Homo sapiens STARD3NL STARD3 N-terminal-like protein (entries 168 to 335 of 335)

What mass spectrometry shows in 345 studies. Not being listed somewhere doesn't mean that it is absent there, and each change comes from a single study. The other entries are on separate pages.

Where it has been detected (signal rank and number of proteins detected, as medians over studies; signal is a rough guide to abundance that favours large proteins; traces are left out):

Merkel cell carcinoma xenograft tumor (Homo sapiens with Mus musculus): no. 7000 of 11000 (1 study)
MDA-MB-468 cells: no. 7400 of 11000 (1 study)

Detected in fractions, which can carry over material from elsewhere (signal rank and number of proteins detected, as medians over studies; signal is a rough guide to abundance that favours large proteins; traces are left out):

A549 cells, late endosomes (Homo sapiens with Influenza A virus): no. 27 of 7200 (1 study)
HEK293T cells, lysosomes: no. 140 of 2700 (1 study)
A549 cells, early endosomes (Homo sapiens with Influenza A virus): no. 230 of 7400 (1 study)
SH-SY5Y cells, plasma membrane: no. 460 of 4600 (1 study)
NB-EBC1 cells, plasma membrane: no. 490 of 5000 (1 study)
K562 cells, lysosomes: no. 420 of 3700 (1 study)
ARPE-19 cells, late endosomes: no. 370 of 2400 (1 study)
NLF cells, plasma membrane: no. 560 of 4300 (1 study)
NBL-S cells, plasma membrane: no. 600 of 4800 (1 study)
NGP cells, plasma membrane: no. 700 of 5500 (1 study)
IMR-5 cells, plasma membrane: no. 650 of 4500 (1 study)
SK-N-AS cells, plasma membrane: no. 690 of 4400 (1 study)
P493-6 cells, membranes: no. 570 of 2700 (1 study)
Kelly cells, plasma membrane: no. 690 of 3400 (1 study)
SK-N-BE(2)-C cells, plasma membrane: no. 840 of 4900 (1 study)
rhabdomyosarcoma cells, membranes: no. 910 of 4500 (1 study)
lung adenocarcinoma cell lines, membranes: no. 650 of 2200 (1 study)
vascular smooth muscle cells, extracellular vesicles: no. 870 of 3900 (1 study)
IMR-90 cells, insoluble fraction: no. 1300 of 7300 (1 study)
IMR-90 cells, soluble fraction: no. 1300 of 7100 (1 study)
K562 cells, lysosomal insoluble fraction: no. 990 of 3600 (1 study)
neuroblastoma xenograft, plasma membrane: no. 1100 of 4400 (1 study)
HEK293 cells, mitochondria: no. 1500 of 7000 (2 studies, 1200 to 1800)
engineered vascular tissue, soluble extract: no. 1900 of 8100 (1 study)
engineered vascular tissue, ECM-enriched extract (guanidine): no. 2300 of 7800 (1 study)

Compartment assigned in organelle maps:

lysosome: HFFF2 cells, U2OS cells, HEK293 cells, SGBS adipocytes, iNeurons
Golgi apparatus, including endosome and lysosome: HCC827 cells, MCF7 cells, NCI-H322 cells, U251 cells

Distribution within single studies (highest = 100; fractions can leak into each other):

kidney cancer cell lines 100, central nervous system cancer cell lines 92, upper aerodigestive tract cancer cell lines 67, prostate cancer cell lines 60, down to haematopoietic and lymphoid cancer cell lines 32
BT-549 cells 100, HCC1187 cells 64, SK-BR-3 cells 47, HCC1937 cells 47, down to HCC1954 cells 34
SK-MEL-3 cells 100, G-361 cells 54, SK-MEL-1 cells 30, RPMI-7951 cells 30, down to A375 cells 14
Kasumi-10 cells 100, CCRF-SB cells 99, COG-LL-356h cells 97, COG-LL-355h cells 85, down to MN-60 cells 31
SK-N-AS cells 100, CAL-33 cells 78, Jurkat cells 67, HEK293T cells 36
HLE cells 100, SNU-182 cells 63, HLF cells 62, SNU-387 cells 44, down to HepG2 cells 9
Jurkat cells 100, LPS141 cells 98, SK-MEL-147 cells 84, NCI-H2030 cells 70, down to NCI-H1975 cells 40
HLE cells 100, SNU-182 cells 62, HLF cells 61, SNU-387 cells 45, down to HepG2 cells 9
fractions of HEK293T cells: REEP5-positive ER membrane vesicles 100, microsomes 45, whole 27
fractions of HEK293T cells: SEC61b-positive ER membrane vesicles 100, microsomes 45, whole 28
fractions of MDA-MB-231 cells: small extracellular vesicles 100, blebbisomes 61, large extracellular vesicles 59, motile vesicles 28

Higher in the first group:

human 22Rv1 prostate cancer cells vs human RWPE-1 benign prostate epithelial cells | 22Rv1 prostate cancer cells vs benign RWPE-1 cells, both in MEM | 1.9-fold (n=3)
migrasomes purified from human 786-O renal carcinoma cells | ITM2B knockdown vs control | 1.6-fold (n=3)
adrenal gland tissue from children | adrenocortical tumour vs normal adrenal tissue | 1.5-fold (n=32)
human CHLA-25 Ewing sarcoma cells with doxycycline-inducible EWSR1-ERG shRNA | doxycycline-induced EWSR1-ERG knockdown vs untreated | 1.5-fold (n=3)
primary human coronary artery endothelial cells cultured for 7 days | 1% O2 vs 20% O2 for 7 days | 2.4-fold (n=5)
10-week cortical organoids differentiated from human induced pluripotent stem cells vs human induced pluripotent stem cells (UCLiOO017-A-1 line) | cortical organoids (IDMA medium) vs undifferentiated iPSCs | 3.9-fold (n=3)
10-week cortical organoids differentiated from human induced pluripotent stem cells vs human induced pluripotent stem cells (UCLiOO017-A-1 line) | cortical organoids (BrainPhys medium) vs undifferentiated iPSCs | 3.2-fold (n=3)
human Daoy medulloblastoma cells | LIN28B siRNA vs non-targeting control siRNA | 1.6-fold (n=3)
normal human dermal fibroblasts cultured in vitro | conversion into adipocyte-like cells vs non-converted fibroblasts | 2.5-fold (n=6)
human EW-22 Ewing sarcoma cells with doxycycline-inducible EWSR1-FLI1 shRNA | doxycycline-induced EWSR1-FLI1 knockdown vs untreated | 1.6-fold (n=3)
patient-derived GNS166 glioma stem cells cultured as adherent neural stem cell cultures | 5 µM FRB44 vs untreated | 1.7-fold (n=4)
human HCC827 lung adenocarcinoma cells | gefitinib-resistant HCC827/GR vs parental HCC827 | 1.6-fold (n=3)
human HEK293T cells | MG132 vs DMSO in complete medium | 2.1-fold (n=4)
hepatic progenitor cells (day 9 of differentiation) derived from human embryonic stem cells | HNF4A DNA-binding domain deletion vs wild type, at day 9 | 1.8-fold (n=4)
human HMC3 microglial cells | Torin2 (24 h) vs DMSO | 1.6-fold (n=3)
human HT29 colorectal cancer cells | PHD2 and GSTP1 double knockout vs control | 1.8-fold (n=3)
human Huh7 cells | 10 µM DUBTAC A1 (48 h) vs DMSO | 1.7-fold (n=3)
proliferative early-passage human IMR90 lung fibroblasts | Inflachromene (5 days) vs untreated | 2.5-fold (n=3)
induced hepatocytes differentiated from human iPSCs in culture vs human induced pluripotent stem cells | induced hepatocytes vs iPSCs, both control | 1.6-fold (n=5)
human hiPSC-derived Ngn2-induced neurons vs human hiPSCs | Ngn2-induced neurons (18 days) vs hiPSCs | 2.9-fold (n=2)
H9 human embryonic stem cells differentiating into induced neurons by NGN2 induction | day 1 vs day 0 of neuronal differentiation | 1.4-fold (n=2)
H9 human embryonic stem cells differentiating into induced neurons by NGN2 induction | day 2 vs day 0 of neuronal differentiation | 1.4-fold (n=2)
H9 human embryonic stem cells differentiating into induced neurons by NGN2 induction | day 6 vs day 0 of neuronal differentiation | 1.4-fold (n=2)
H9 human embryonic stem cells differentiating into induced neurons by NGN2 induction | day 8 vs day 0 of neuronal differentiation | 1.6-fold (n=2); this study has 3 more such comparisons
human iPSC-derived cells carrying doxycycline-inducible NGN2, cultured feeder-free | day 7 of neuronal induction vs undifferentiated iPSCs | 2.1-fold (n=3)
human iPSC-derived cells carrying doxycycline-inducible NGN2, cultured feeder-free | day 14 of neuronal induction vs undifferentiated iPSCs | 2.8-fold (n=3)
human iPSC-derived endothelial cells vs human induced pluripotent stem cells | iPSC-derived endothelial cells (day 21) vs undifferentiated iPSCs | 3-fold (n=3)
human induced pluripotent stem cells differentiated into keratinocytes in culture | day 17 of differentiation vs day 0 | 1.7-fold (n=5)
human KOLF2.1J iPSCs differentiated into neurons in culture | day 3 of neuronal differentiation vs undifferentiated iPSCs | 1.7-fold (n=5)
human KOLF2.1J iPSCs differentiated into neurons in culture | day 7 of neuronal differentiation vs undifferentiated iPSCs | 2.3-fold (n=5)
human KOLF2.1J iPSCs differentiated into neurons in culture | day 10 of neuronal differentiation vs undifferentiated iPSCs | 1.8-fold (n=5)
human KOLF2.1J iPSCs differentiated into neurons in culture | day 21 of neuronal differentiation vs undifferentiated iPSCs | 1.5-fold (n=5)
human Ff-I01 iPSCs differentiated into hepatocyte-like cells in 2D culture | day 4 of differentiation vs day 0 iPSCs | 1.7-fold (n=2)
human Ff-I01 iPSCs differentiated into hepatocyte-like cells in 2D culture | day 7 of differentiation vs day 0 iPSCs | 2.4-fold (n=3)
human Ff-I01 iPSCs differentiated into hepatocyte-like cells in 2D culture | day 9 of differentiation vs day 0 iPSCs | 2-fold (n=3)
human Ff-I01 iPSCs differentiated into hepatocyte-like cells in 2D culture | day 11 of differentiation vs day 0 iPSCs | 2.5-fold (n=3); this study has 3 more such comparisons
lysosomes isolated by Lyso-IP from human K562 CRISPRi cells (total lysosomal extract) | MYLIP knockdown vs non-targeting control | 1.5-fold (n=3)
human LNCaP prostate cancer cells vs human RWPE-1 benign prostate epithelial cells | LNCaP prostate cancer cells vs benign RWPE-1 cells, both in MEM | 1.9-fold (n=3)
human LNCaP cells grown in charcoal-stripped serum medium | 10 nM R1881 vs ethanol vehicle | 2.1-fold (n=3)
human LUHMES cells differentiated towards neurons in culture | day 15 of differentiation vs day 0, wild type | 2.6-fold (n=3)
membrane proteins from human lung adenocarcinoma cell lines | CL1-5 cell line vs CL1-0 cell line | 1.8-fold (n=3)
monocyte-derived myeloid cells from healthy human blood donors vs monocytes from healthy human blood donors | M1 macrophages vs monocytes | 2.2-fold (n=3)
human MCF7 breast cancer cells | long-term estrogen deprivation vs parental regular medium | 1.6-fold (n=3)
human MDA-MB-231 breast cancer cells | PLXNB2 siRNA knockdown vs control siRNA, both as clusters | 1.7-fold (n=3)
human MDA-MB-231 breast cancer cells | palbociclib (7 days) vs DMSO, in serum-containing medium | 1.5-fold (n=2)
human MDA-MB-231 breast cancer cells | palbociclib (7 days) vs DMSO, serum-free medium for the last 24 h | 1.4-fold (n=3)
human OCI-Ly18 diffuse large B cell lymphoma cells | DOT1L inhibitor plus EZH2 inhibitor vs DMSO | 1.5-fold (n=4)
human pancreatic ductal adenocarcinoma cells | JWJ-01-306 (5 days) vs DMSO | 1.8-fold (n=3)
human pancreatic ductal adenocarcinoma cells | sotorasib plus JWJ-01-306 vs sotorasib alone (5 days) | 1.8-fold (n=3)
human ReNcell neural stem cells differentiated into neurons | day 8 vs day 0 of neuronal induction, 3D culture | 1.6-fold (n=2)
human ReNcell neural stem cells differentiated into neurons | day 18 vs day 0 of neuronal induction, 3D culture | 1.5-fold (n=2)
human RPE1 cells arrested in G1 with palbociclib | palbociclib 6 days vs 2 days | 1.6-fold (n=3)
in vitro differentiated human SGBS adipocytes | 10 µM TBBPA vs DMSO (8 days) | 1.7-fold (n=4)
human SH-SY5Y neuroblastoma cells | differentiated vs undifferentiated, wild type | 1.8-fold (n=3)
human SH-SY5Y neuroblastoma cells | retinoic acid in 10% FBS for 6 days vs undifferentiated | 2.3-fold (n=3)
human SH-SY5Y neuroblastoma cells | differentiation for 10 days vs undifferentiated, wild type | 2.8-fold (n=3)
human SU-DHL-6 diffuse large B cell lymphoma cells | DOT1L inhibitor plus EZH2 inhibitor vs DMSO | 1.7-fold (n=4)
PMA-differentiated human THP-1 macrophages vs human THP-1 cells | PMA-differentiated M0 macrophages vs undifferentiated THP-1 monocytes | 1.9-fold (n=3)
human naive pluripotent stem cells differentiated in 2D culture toward trophectoderm | 2% DMSO vs N2B27 medium without DMSO | 1.6-fold
human U251 glioblastoma cells | 10 µM L41 (72 h) vs untreated | 1.7-fold (n=3)
human U251 glioblastoma cells under continuous temozolomide treatment | temozolomide for 6 days vs untreated | 1.6-fold (n=5)
human U251 glioblastoma cells under continuous temozolomide treatment | temozolomide for 10 days vs untreated | 1.5-fold (n=5)
chromatin fraction of human U2OS cells | H2O2 (60 min) vs untreated | 2.6-fold (n=4)
tissue-engineered human veins | reconditioning with whole blood vs decellularized | 1.3-fold (n=15)

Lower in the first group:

large extracellular vesicles isolated from blood plasma of healthy adults | 7 days storage vs immediate processing, citrate tube | quantified only in Citrate 0 d (n=3)
cultured human cancer cells carrying mutant p53 R273H | p53 and p62 double knockdown vs control shRNA | 1.8-fold (n=2)
adipocytes differentiated in culture from stromal vascular fraction cells of human subcutaneous adipose tissue | rosiglitazone vs solvent control | 1.6-fold (n=7)
human HEK293T cells | NDUFS2 knockout vs wild type | 1.5-fold (n=3)
lysosomes purified from human HEK293T cells | LYSET knockout vs wild type | 2-fold (n=3)
human HFFF-TERT fibroblasts | MG132 (from 2 h after infection) vs no MG132, in vaccinia virus infection at 12 h | 1.5-fold (n=3)
human HL-60 acute myeloid leukemia cells | venetoclax-azacitidine resistant subline vs parental | 1.5-fold (n=4)
lysosomes isolated by Lyso-IP from human K562 CRISPRi cells (total lysosomal extract) | ATP6V1E1 knockdown vs non-targeting control | 2.2-fold (n=3)
human MCF-7 breast cancer cells FACS-sorted from 3D spheroids | co-culture with neural progenitor cells vs spheroids alone | 1.3-fold (n=4)
neurons differentiated from human pluripotent stem cells | fragile X syndrome vs control | quantified only in Control (n=4)
human induced pluripotent stem cell-derived retinal pigment epithelium monolayers | 48 h after enzymatic dissociation vs undissociated monolayer | 1.4-fold (n=3)
in vitro differentiated human SGBS adipocytes | rosiglitazone vs DMSO (8 days) | 1.6-fold (n=3)
in vitro differentiated human SGBS adipocytes | 10 µM TCBPS vs DMSO (8 days) | 1.5-fold (n=4)
human SW620 colorectal adenocarcinoma cells vs human SW480 colorectal adenocarcinoma cells | SW620 vs SW480 cells | 1.6-fold (n=3)

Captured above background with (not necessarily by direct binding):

lipid pull-downs from human A549 cells fed with photoactivatable clickable sphingosine | UV-crosslinked biotinylated lipid pull-down (light channel) vs non-irradiated control | 2.1-fold (n=3)
lipid pull-downs from human A549 cells fed with photoactivatable clickable sphingosine | UV-crosslinked biotinylated lipid pull-down (heavy channel) vs non-irradiated control | 2.1-fold (n=3)
anti-HA pull-downs from human A549 cells expressing HA-tagged viral proteins | HA-SARS-CoV-2 NSP6 pull-down vs control pull-down | quantified only in SARS2 NSP6 (n=4)
anti-FLAG pull-downs from human AC16 cardiomyocytes | FLAG-PLIN5 pull-down vs FLAG-β-Gal pull-down | quantified only in PLIN5 wt IP (n=3)
anti-FLAG pull-downs from human AC16 cardiomyocytes | FLAG-PLIN5(Δ461-463) pull-down vs FLAG-β-Gal pull-down | quantified only in PLIN5 Δ461-463 IP (n=3)
anti-V5 nanobody pull-downs from Toxoplasma gondii ME49-infected human foreskin fibroblasts | V5-MOSPD2 pull-down vs untagged control pull-down | quantified only in V5-MOSPD2 bait (n=2)
anti-HA pull-downs from human glioblastoma cells | CD47 pull-down vs control vector | quantified only in CD47 full length (n=3)
Strep-Tactin pull-downs from human HEK293 Jump-In cells expressing Strep-HA tagged bait | SLC6A8 wild-type pull-down vs GFP alone | quantified only in SLC6A8 WT (n=2)
lysosome immunoprecipitations from human 293T cells expressing tagged TMEM192 | TMEM192-3xHA vs TMEM192-2xFLAG IP, in parental cells | quantified only in PAR HA LysoIP (n=4)
lysosome immunoprecipitations from human 293T cells expressing tagged TMEM192 | TMEM192-3xHA vs TMEM192-2xFLAG IP, in TECPR2 mutant cells | quantified only in MUT HA LysoIP (n=4)
acyl-biotin exchange pull-downs from human HEK293T cells | with hydroxylamine vs without hydroxylamine | quantified only in with hydroxylamine (n=2)
streptavidin pull-downs of APEX2-biotinylated proteins from human HEK293T cells | lysosomal APEX2 (LAMP1) vs cytosolic APEX2 (NES) | 15-fold (n=3)
streptavidin pull-downs of APEX2-biotinylated proteins from human HEK293T cells | late endosome/lysosome APEX2 (LAMTOR1) vs cytosolic APEX2 (NES) | 8.6-fold (n=3)
anti-FLAG pull-downs from human Huh7 cells expressing FLAG-tagged dengue virus envelope protein | wild-type envelope pull-down vs control pull-down | quantified only in Huh7 WT E (n=3)
anti-FLAG pull-downs from human Huh7 cells expressing FLAG-tagged dengue virus envelope protein | E273T envelope pull-down vs control pull-down | quantified only in Huh7 E273T (n=3)
streptavidin pull-downs from human cells with doxycycline-induced NRAS Q61R expression after 14 days of senescence induction | 673A-Ald probe pull-down vs DMSO no-probe control | quantified only in 673A-Ald probe (n=4)
anti-Cav-1 pull-downs from human XG-21 myeloma cells vs anti-IgG isotype control pull-downs from human XG-21 myeloma cells | Cav-1 pull-down vs IgG isotype control pull-down | quantified only in Cav-1 IP (n=5)

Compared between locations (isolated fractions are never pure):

Homo sapiens A549 cells | late vs early endosomes, infected without amphotericin B | 7.3-fold higher (n=3)
extracellular vesicles isolated by density gradient from postmortem brain tissue of individuals with Alzheimer's disease | density fraction 4 (endo-lysosomal-enriched EVs) vs fraction 1 (plasma membrane-enriched EVs) | 3.4-fold higher (n=8)
Homo sapiens CD4+ T cells | membrane/organelle fraction vs cytosol, resting cells | 4.7-fold higher (n=3)
Homo sapiens foreskin fibroblasts | nuclear vs cytoplasmic fraction, mock-infected | 1.8-fold lower (n=3)
Homo sapiens HBMEC/ciB cells | plasma membrane vs crude membrane in HBMEC/ciB cells | 1.6-fold higher (n=3)
human HEK293T cells expressing cleavable epitope-tagged SEC61b | microsomes vs cell lysate | 1.5-fold higher (n=3)
Homo sapiens iPSC-derived cortical neurons | neurites vs somata, wild-type ZNF804A | 1.9-fold lower (n=5)
Homo sapiens | KURAMOCHI vs CAOV3 cells | 5.1-fold lower (n=6)
laser-microdissected formalin-fixed paraffin-embedded lung sections from people with idiopathic pulmonary fibrosis | blood vessels vs alveoli | 26-fold higher (n=3)
extracellular vesicles from human MDA-MB-231 breast cancer cells | MoVes vs small EVs | 3.2-fold lower (n=3)
Homo sapiens | PC3 vs 22RV1 cells, both vehicle controls in full medium | 3.7-fold lower (n=2)

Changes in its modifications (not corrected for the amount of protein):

S15 phosphorylation (O95772): human foreskin fibroblast HFF-1 cells | monkeypox virus infection (24 h) vs mock | 2-fold lower (n=5)
S18 phosphorylation (O95772): human foreskin fibroblast HFF-1 cells | monkeypox virus infection (24 h) vs mock | 2-fold lower (n=5)
S18 phosphorylation (O95772): human skin-derived mast cells cultured from skin | SCF (8 min) vs untreated | quantified only in SCF 8 min (n=3)
S18 phosphorylation (O95772): human skin-derived mast cells cultured from foreskin tissue | SCF (8 min) vs untreated | quantified only in SCF 8 min (n=3)
S193 phosphorylation (O95772): human HCT116 cells | Salmonella infection (2 h) vs uninfected | 1.7-fold higher (n=3)
S193 phosphorylation (O95772): human retinal pigment epithelial cells | USP7 inhibitor (4 h) vs untreated | 1.7-fold higher (n=2)
S193 phosphorylation (O95772): human RPE-1 retinal pigment epithelial cells | kinase-dead DYRK1A(K188R)-SFB vs wild-type DYRK1A-SFB overexpression | 2.3-fold lower (n=4)
S21 phosphorylation (O95772): human DLD-1 cells | 10% serum (10 min) vs untreated | 1.9-fold lower (n=4)
S21 phosphorylation (O95772): human foreskin fibroblast HFF-1 cells | monkeypox virus infection (24 h) vs mock | 2-fold lower (n=5)
S214 phosphorylation (O95772): human U251 glioblastoma cells | 10 µM ALGERNON (72 h) vs untreated | 3.3-fold lower (n=4)
S27 phosphorylation (O95772): human ML-1 cells | 10% serum (10 min) vs untreated | 3.1-fold higher (n=4)
S39 phosphorylation (O95772): human BL-2 Burkitt lymphoma cells | 30 min anti-IgM stimulation vs unstimulated, both with DMSO solvent | 1.6-fold higher (n=2)
S39 phosphorylation (O95772): human HCT116 cells | Salmonella infection (30 min) vs uninfected | 4.1-fold higher (n=3)
S39 phosphorylation (O95772): human HCT116 cells | Salmonella infection (2 h) vs uninfected | 3.6-fold higher (n=3)
S39 phosphorylation (O95772): human PANC-1 pancreatic carcinoma cells | vvDD-IL2 vaccinia virus infection vs mock | 1.9-fold higher (n=4)
S39 phosphorylation (O95772): human retinal pigment epithelial cells | USP7 inhibitor (2 h) vs untreated | 2-fold higher (n=3)
S39 phosphorylation (O95772): human retinal pigment epithelial cells | USP7 inhibitor (4 h) vs untreated | 2.1-fold higher (n=2)
S39 phosphorylation (O95772): human retinal pigment epithelial cells | okadaic acid vs untreated | 2-fold higher (n=3)
S39 phosphorylation (O95772): differentiated human SGBS adipocytes at day 12 | 2 µM rosiglitazone vs solvent control | 4-fold higher (n=4)
S39 phosphorylation (O95772): differentiated human SGBS adipocytes at day 12 vs human SGBS preadipocytes | differentiated adipocytes (solvent) vs preadipocytes | 15-fold lower (n=4)
S39 phosphorylation (O95772): human U251 glioblastoma cells | 10 µM L41 (72 h) vs untreated | 2-fold higher (n=4)
Y40 phosphorylation (O95772): human MIA PaCa-2 pancreatic cancer cells | MRTX1257 (24 h) vs DMSO | 2.3-fold higher (n=4)